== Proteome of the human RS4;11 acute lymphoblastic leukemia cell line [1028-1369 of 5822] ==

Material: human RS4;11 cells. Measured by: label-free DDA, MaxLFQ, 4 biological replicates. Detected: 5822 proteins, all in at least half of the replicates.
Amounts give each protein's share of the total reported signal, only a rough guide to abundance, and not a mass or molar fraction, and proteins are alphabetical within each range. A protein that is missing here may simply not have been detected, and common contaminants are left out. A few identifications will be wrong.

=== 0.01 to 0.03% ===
gene_name	name
AASDHPPT	L-aminoadipate-semialdehyde dehydrogenase-phosphopantetheinyl transferase
ABI1	Abl interactor 1
ABRACL	Costars family protein ABRACL
ACAD9	Complex I assembly factor ACAD9, mitochondrial
ACSL4	Long-chain-fatty-acid--CoA ligase 4
ACTBL2	Beta-actin-like protein 2
ADI1	Acireductone dioxygenase
ADRM1	Proteasomal ubiquitin receptor ADRM1
AHCTF1	Protein ELYS
AKR7A2	Aflatoxin B1 aldehyde reductase member 2
ALDH16A1	Aldehyde dehydrogenase family 16 member A1
AP1M1	AP-1 complex subunit mu-1
AP2B1	AP-2 complex subunit beta
AP2M1	AP-2 complex subunit mu
AP3B1	AP-3 complex subunit beta-1
APBB1IP	Amyloid beta A4 precursor protein-binding family B member 1-interacting protein
APEH	Acylamino-acid-releasing enzyme
ARHGAP17	Rho GTPase-activating protein 17
ARHGAP4	Rho GTPase-activating protein 4
ARHGEF1	Rho guanine nucleotide exchange factor 1
ARHGEF6	Rho guanine nucleotide exchange factor 6
ARID1A	AT-rich interactive domain-containing protein 1A
ARL8B	ADP-ribosylation factor-like protein 8B
ASMTL	Probable bifunctional dTTP/UTP pyrophosphatase/methyltransferase protein
ATP1A3	Sodium/potassium-transporting ATPase subunit alpha-3
ATP5F1D	ATP synthase F(1) complex subunit delta, mitochondrial
ATP5MG	ATP synthase F(0) complex subunit g, mitochondrial
ATP6V1B2	V-type proton ATPase subunit B, brain isoform
ATP6V1C1	V-type proton ATPase subunit C 1
B4DLN1	Mitochondrial dicarboxylate carrier
BAG6	Large proline-rich protein BAG6
BAZ1A	Bromodomain adjacent to zinc finger domain protein 1A
BCCIP	BRCA2 and CDKN1A-interacting protein
BID	BH3-interacting domain death agonist
BLVRB	Flavin reductase (NADPH)
BOP1	Ribosome biogenesis protein BOP1
BRD4	Bromodomain-containing protein 4
CAB39	Calcium-binding protein 39
CAPNS1	Calpain small subunit 1
CARS1	Cysteine--tRNA ligase, cytoplasmic
CASP2	Caspase-2
CBFB	Core-binding factor subunit beta
CDC73	Parafibromin
CDV3	Protein CDV3 homolog
CEBPZ	CCAAT/enhancer-binding protein zeta
CHD3	Chromodomain-helicase-DNA-binding protein 3
CHMP4B	Charged multivesicular body protein 4b
CIAPIN1	Anamorsin
CIRBP	Cold-inducible RNA-binding protein
CLASP2	CLIP-associating protein 2
CLIP1	CAP-Gly domain-containing linker protein 1
CLPX	ATP-dependent clpX-like chaperone, mitochondrial
CMPK1	UMP-CMP kinase
COPE	Coatomer subunit epsilon
COPG2	Coatomer subunit gamma-2
COPS2	COP9 signalosome complex subunit 2
CORO7	Coronin-7
COTL1	Coactosin-like protein
COX5B	Cytochrome c oxidase subunit 5B, mitochondrial
COX6B1	Cytochrome c oxidase subunit 6B1
CPOX	Oxygen-dependent coproporphyrinogen-III oxidase, mitochondrial
CPSF2	Cleavage and polyadenylation specificity factor subunit 2
CPSF7	Cleavage and polyadenylation specificity factor subunit 7
CSNK2B	Casein kinase II subunit beta
CSTB	Cystatin-B
CTBP1	C-terminal-binding protein 1
CTNNA1	Catenin alpha-1
CTSC	Dipeptidyl peptidase 1
CTSD	Cathepsin D
CUL4A	Cullin-4A
CWC27	Spliceosome-associated protein CWC27 homolog
CYB5B	Cytochrome b5 type B
DBNL	Drebrin-like protein
DDAH2	Putative hydrolase DDAH2
DDX19A	ATP-dependent RNA helicase DDX19A
DDX23	Probable ATP-dependent RNA helicase DDX23
DDX24	ATP-dependent RNA helicase DDX24
DIAPH2	Protein diaphanous homolog 2
DLST	Dihydrolipoyllysine-residue succinyltransferase component of 2-oxoglutarate dehydrogenase complex, mitochondrial
DNAJC2	DnaJ homolog subfamily C member 2
DNAJC9	DnaJ homolog subfamily C member 9
DNPEP	Aspartyl aminopeptidase
DOCK11	Dedicator of cytokinesis protein 11
DYNC1I2	Cytoplasmic dynein 1 intermediate chain 2
EBF1	Transcription factor COE1
EBNA1BP2	Probable rRNA-processing protein EBP2
ECI1	Enoyl-CoA delta isomerase 1, mitochondrial
EFHD2	EF-hand domain-containing protein D2
EIF2A	Eukaryotic translation initiation factor 2A
EIF2AK2	Interferon-induced, double-stranded RNA-activated protein kinase
EIF4A2	Eukaryotic initiation factor 4A-II
ELF1	ETS-related transcription factor Elf-1
ELOA	Elongin-A
ERG	Transcriptional regulator ERG
ERO1A	ERO1-like protein alpha
ETF1	Eukaryotic peptide chain release factor subunit 1
ETHE1	Persulfide dioxygenase ETHE1, mitochondrial
FAM98B	Protein FAM98B
FANCI	Fanconi anemia group I protein
FHL1	Four and a half LIM domains protein 1
FKBP4	Peptidyl-prolyl cis-trans isomerase FKBP4
FSCN1	Fascin
FTSJ3	pre-rRNA 2'-O-ribose RNA methyltransferase FTSJ3
FUBP3	Far upstream element-binding protein 3
GALNT2	Polypeptide N-acetylgalactosaminyltransferase 2
GAPVD1	GTPase-activating protein and VPS9 domain-containing protein 1
GAR1	H/ACA ribonucleoprotein complex subunit 1
GBF1	Golgi-specific brefeldin A-resistance guanine nucleotide exchange factor 1
GBP1	Guanylate-binding protein 1
GFM1	Elongation factor G, mitochondrial
GIT1	ARF GTPase-activating protein GIT1
GLRX	Glutaredoxin-1
GNAS	Guanine nucleotide-binding protein G(s) subunit alpha isoforms short
GNG5	Guanine nucleotide-binding protein G(I)/G(S)/G(O) subunit gamma-5
GNL3	Guanine nucleotide-binding protein-like 3
GORASP2	Golgi reassembly-stacking protein 2
GPSM1	G-protein-signaling modulator 1
GRHPR	Glyoxylate reductase/hydroxypyruvate reductase
GRWD1	Glutamate-rich WD repeat-containing protein 1
GSS	Glutathione synthetase
GTF2F2	General transcription factor IIF subunit 2
HDHD5	Haloacid dehalogenase-like hydrolase domain-containing 5
HGH1	Protein HGH1 homolog
HMGB3	High mobility group protein B3
HYPK	Huntingtin-interacting protein K
IDE	Insulin-degrading enzyme
IFIT5	Interferon-induced protein with tetratricopeptide repeats 5
IGF2BP3	Insulin-like growth factor 2 mRNA-binding protein 3
IKZF1	DNA-binding protein Ikaros
ILKAP	Integrin-linked kinase-associated serine/threonine phosphatase 2C
IMPA1	Inositol monophosphatase 1
IMPDH1	Inosine-5'-monophosphate dehydrogenase 1
IPO9	Importin-9
IQGAP2	Ras GTPase-activating-like protein IQGAP2
ITGB1	Integrin beta-1
ITPA	Inosine triphosphate pyrophosphatase
JPT1	Jupiter microtubule associated homolog 1
KDM1A	Lysine-specific histone demethylase 1A
KDM3B	Lysine-specific demethylase 3B
KLC1	Kinesin light chain 1
KPNA1	Importin subunit alpha-5
KPNA4	Importin subunit alpha-3
LAMP1	Lysosome-associated membrane glycoprotein 1
LGALS9	Galectin-9
LIMA1	LIM domain and actin-binding protein 1
LMAN2	Vesicular integral-membrane protein VIP36
LUC7L3	Luc7-like protein 3
LYN	Tyrosine-protein kinase Lyn
MAD2L1	Mitotic spindle assembly checkpoint protein MAD2A
MADD	MAP kinase-activating death domain protein
MAGOHB/MAGOH	Protein mago nashi homolog 2
MAN2C1	Alpha-mannosidase 2C1
MANF	Mesencephalic astrocyte-derived neurotrophic factor
MARCKSL1	MARCKS-related protein
MCMBP	Mini-chromosome maintenance complex-binding protein
MDC1	Mediator of DNA damage checkpoint protein 1
MEMO1	Protein MEMO1
METAP2	Methionine aminopeptidase 2
MEX3D	RNA-binding protein MEX3D
MSI2	RNA-binding protein Musashi homolog 2
MYCBP2	E3 ubiquitin-protein ligase MYCBP2
NAA10	N-alpha-acetyltransferase 10
NAA50	N-alpha-acetyltransferase 50
NAE1	NEDD8-activating enzyme E1 regulatory subunit
NCAPG	Condensin complex subunit 3
NCAPH	Condensin complex subunit 2
NDUFS1	NADH-ubiquinone oxidoreductase 75 kDa subunit, mitochondrial
NEK9	Serine/threonine-protein kinase Nek9
NHERF1	Na(+)/H(+) exchange regulatory cofactor NHE-RF1
NMT1	Glycylpeptide N-tetradecanoyltransferase 1
NOMO2/NOMO3	BOS complex subunit NOMO2
NUDCD1	NudC domain-containing protein 1
NUP107	Nuclear pore complex protein Nup107
NUP133	Nuclear pore complex protein Nup133
NUP160	Nuclear pore complex protein Nup160
OSBP	Oxysterol-binding protein 1
OXSR1	Serine/threonine-protein kinase OSR1
PABPN1/BCL2L2	Polyadenylate-binding protein 2
PAFAH1B1	Platelet-activating factor acetylhydrolase IB subunit beta
PAFAH1B3	Platelet-activating factor acetylhydrolase IB subunit alpha1
PBK	Lymphokine-activated killer T-cell-originated protein kinase
PBRM1	Protein polybromo-1
PDAP1	28 kDa heat- and acid-stable phosphoprotein
PDE12	2',5'-phosphodiesterase 12
PDGFRB	Platelet-derived growth factor receptor beta
PFDN2	Prefoldin subunit 2
PFDN5	Prefoldin subunit 5
PFDN6	Prefoldin subunit 6
PHF5A	PHD finger-like domain-containing protein 5A
PIK3AP1	Phosphoinositide 3-kinase adapter protein 1
PITRM1	Presequence protease, mitochondrial
PLCG2	1-phosphatidylinositol 4,5-bisphosphate phosphodiesterase gamma-2
PM20D2	Xaa-Arg dipeptidase
PML	Protein PML
PMPCA	Mitochondrial-processing peptidase subunit alpha
PMPCB	Mitochondrial-processing peptidase subunit beta
PNPT1	Polyribonucleotide nucleotidyltransferase 1, mitochondrial
POLD1	DNA polymerase delta catalytic subunit
POP1	Ribonucleases P/MRP protein subunit POP1
POR	NADPH--cytochrome P450 reductase
PPA2	Inorganic pyrophosphatase 2, mitochondrial
PPIF	Peptidyl-prolyl cis-trans isomerase F, mitochondrial
PPP1R12A	Protein phosphatase 1 regulatory subunit 12A
PPP1R18	Phostensin
PPP2R2A	Serine/threonine-protein phosphatase 2A 55 kDa regulatory subunit B alpha isoform
PPP2R5C	Serine/threonine-protein phosphatase 2A 56 kDa regulatory subunit gamma isoform
PPP2R5D	Serine/threonine-protein phosphatase 2A 56 kDa regulatory subunit delta isoform
PPP5C	Serine/threonine-protein phosphatase 5
PPP6R3	Serine/threonine-protein phosphatase 6 regulatory subunit 3
PRPF4	U4/U6 small nuclear ribonucleoprotein Prp4
PSMA2	Proteasome subunit alpha type-2
PSMA4	Proteasome subunit alpha type-4
PSMB3	Proteasome subunit beta type-3
PSMB7	Proteasome subunit beta type-7
PSMB8	Proteasome subunit beta type-8
PSMD10	26S proteasome non-ATPase regulatory subunit 10
PSMD8	26S proteasome non-ATPase regulatory subunit 8
PSPC1	Paraspeckle component 1
PTPN1	Tyrosine-protein phosphatase non-receptor type 1
PTPN11	Tyrosine-protein phosphatase non-receptor type 11
PUM3	Pumilio homolog 3
PUS7	Pseudouridylate synthase 7 homolog
RAB3GAP1	Rab3 GTPase-activating protein catalytic subunit
RAB8A	Ras-related protein Rab-8A
RAD21	Double-strand-break repair protein rad21 homolog
RAE1	mRNA export factor RAE1
RAP1GDS1	Rap1 GTPase-GDP dissociation stimulator 1
RASAL3	RAS protein activator like-3
RBM10	RNA-binding protein 10
RBM12	RNA-binding protein 12
RFC2	Replication factor C subunit 2
RFC4	Replication factor C subunit 4
RFC5	Replication factor C subunit 5
RNF20	E3 ubiquitin-protein ligase BRE1A
RNF40	E3 ubiquitin-protein ligase BRE1B
RO60	RNA-binding protein RO60
ROCK1	Rho-associated protein kinase 1
RPA2	Replication protein A 32 kDa subunit
RPA3	Replication protein A 14 kDa subunit
RPL35	Large ribosomal subunit protein uL29
RPLP1	Large ribosomal subunit protein P1
RPS6KA1	Ribosomal protein S6 kinase alpha-1
RRBP1	Ribosome-binding protein 1
RRM2	Ribonucleoside-diphosphate reductase subunit M2
RRP1B	Ribosomal RNA processing protein 1 homolog B
SAMM50	Sorting and assembly machinery component 50 homolog
SAR1A	Small COPII coat GTPase SAR1A
SARS2	Serine--tRNA ligase, mitochondrial
SART3	Spliceosome associated factor 3, U4/U6 recycling protein
SCAMP3	Secretory carrier-associated membrane protein 3
SCCPDH	Saccharopine dehydrogenase-like oxidoreductase
SEC13	Protein SEC13 homolog
SEC23B	Protein transport protein Sec23B
SEC23IP	SEC23-interacting protein
SERPINB1	Leukocyte elastase inhibitor
SERPINH1	Serpin H1
SETX	Probable helicase senataxin
SF3B5	Splicing factor 3B subunit 5
SF3B6	Splicing factor 3B subunit 6
SGTA	Small glutamine-rich tetratricopeptide repeat-containing protein alpha
SH3GLB1	Endophilin-B1
SIN3A	Paired amphipathic helix protein Sin3a
SIPA1	Signal-induced proliferation-associated protein 1
SLC16A1	Monocarboxylate transporter 1
SMARCE1	SWI/SNF-related matrix-associated actin-dependent regulator of chromatin subfamily E member 1
SMS	Spermine synthase
SMU1	WD40 repeat-containing protein SMU1
SNCA	Alpha-synuclein
SNRPB/SNRPN	Small nuclear ribonucleoprotein-associated proteins B and B'
SNRPB2	U2 small nuclear ribonucleoprotein B''
SNRPC	U1 small nuclear ribonucleoprotein C
SNRPE	Small nuclear ribonucleoprotein E
SNRPG/SNRPGP15	Small nuclear ribonucleoprotein G
SNW1	SNW domain-containing protein 1
SNX1	Sorting nexin-1
SNX3	Sorting nexin-3
SNX6	Sorting nexin-6
SPAG9	C-Jun-amino-terminal kinase-interacting protein 4
SRCAP	Helicase SRCAP
SRP72	Signal recognition particle subunit SRP72
SRP9	Signal recognition particle 9 kDa protein
SRSF10	Serine/arginine-rich splicing factor 10
SRSF11	Serine/arginine-rich splicing factor 11
SRSF5	Serine/arginine-rich splicing factor 5
STK10	Serine/threonine-protein kinase 10
STRBP	Spermatid perinuclear RNA-binding protein
STT3B	Dolichyl-diphosphooligosaccharide--protein glycosyltransferase subunit STT3B
SUMO1	Small ubiquitin-related modifier 1
SUPT6H	Transcription elongation factor SPT6
SYK	Tyrosine-protein kinase SYK
SYMPK	Symplekin
TBL3	Transducin beta-like protein 3
TES	Testin
TFAM	Transcription factor A, mitochondrial
TIAL1	Nucleolysin TIAR
TKFC	Triokinase/FMN cyclase
TMED10	Transmembrane emp24 domain-containing protein 10
TMEM109	Voltage-gated monoatomic cation channel TMEM109
TMEM43	Transmembrane protein 43
TMOD3	Tropomodulin-3
TMX1	Thioredoxin-related transmembrane protein 1
TOMM20	Mitochondrial import receptor subunit TOM20 homolog
TOMM34	Mitochondrial import receptor subunit TOM34
TOMM40	Mitochondrial import receptor subunit TOM40 homolog
TPX2	Targeting protein for Xklp2
TRIM4	E3 ubiquitin-protein ligase TRIM4
TRIM72	Tripartite motif-containing protein 72
TRMT10C	tRNA methyltransferase 10 homolog C
TRRAP	Transformation/transcription domain-associated protein
TSNAX	Translin-associated protein X
TSPO	Translocator protein
TYMS	Thymidylate synthase
UBA3	NEDD8-activating enzyme E1 catalytic subunit
UBA6	Ubiquitin-like modifier-activating enzyme 6
UBQLN1	Ubiquilin-1
UBR5	E3 ubiquitin-protein ligase UBR5
UBXN1	UBX domain-containing protein 1
UCHL3	Ubiquitin carboxyl-terminal hydrolase isozyme L3
UCHL5	Ubiquitin carboxyl-terminal hydrolase
UMPS	Uridine 5'-monophosphate synthase
UQCRFS1/UQCRFS1P1	Cytochrome b-c1 complex subunit Rieske, mitochondrial
UQCRH	Cytochrome b-c1 complex subunit 6, mitochondrial
USO1	General vesicular transport factor p115
USP10	Ubiquitin carboxyl-terminal hydrolase 10
USP11	Ubiquitin carboxyl-terminal hydrolase 11
USP39	Ubiquitin carboxyl-terminal hydrolase 39
USP9X	Ubiquitin carboxyl-terminal hydrolase 9X
UTP20	Small subunit processome component 20 homolog
VAPB	Vesicle-associated membrane protein-associated protein B/C
VAT1L	Synaptic vesicle membrane protein VAT-1 homolog-like
VPS29	Vacuolar protein sorting-associated protein 29
WAPL	Wings apart-like protein homolog
WDR18	WD repeat-containing protein 18
XPNPEP1	Xaa-Pro aminopeptidase 1
XPOT	Exportin-T
YTHDF2	YTH domain-containing family protein 2
YTHDF3	YTH domain-containing family protein 3
ZAP70	Tyrosine-protein kinase ZAP-70
ZHX2	Zinc fingers and homeoboxes protein 2
ZNF326	DBIRD complex subunit ZNF326
ZNF638	Zinc finger protein 638
ZRANB2	Zinc finger Ran-binding domain-containing protein 2